G protein-coupled receptor kinase 3 (Grk3), Rattus norvegicus

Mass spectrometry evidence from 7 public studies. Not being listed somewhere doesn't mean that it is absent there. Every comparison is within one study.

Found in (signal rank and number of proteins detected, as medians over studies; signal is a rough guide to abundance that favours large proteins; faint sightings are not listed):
- frontal cortex | #2300 of 6700 (1 study)
- cultured neuronal cells | #2900 of 6300 (1 study)
- lateral septum | #2300 of 3800 (1 study)
- INS-1E cells | #4800 of 10000 (1 study)
- hippocampus | #4600 of 8500 (2 studies, 4000 to 5300)
- neurointermediate lobe of pituitary | #4800 of 7000 (1 study)

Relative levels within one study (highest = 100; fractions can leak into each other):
- fractions of INS-1E cells: cytoplasm 100, whole 51, membranes 28, nucleus 16

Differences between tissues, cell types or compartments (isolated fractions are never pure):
- membrane fraction vs total lysate [Rattus norvegicus INS-1E cells]: 2.2× lower (n=3)
- nucleus vs total lysate [Rattus norvegicus INS-1E cells]: 3.3× lower (n=3)